**Neurospora crassa crp-15, Small ribosomal subunit protein eS7**

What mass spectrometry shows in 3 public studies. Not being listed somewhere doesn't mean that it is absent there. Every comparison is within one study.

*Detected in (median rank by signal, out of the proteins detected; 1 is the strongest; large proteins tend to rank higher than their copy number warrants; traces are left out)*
cultured cells; no. 130 of 3200 (2 studies, 66 to 190)
mycelium; no. 380 of 3600 (1 study)
conidia; no. 470 of 3600 (1 study)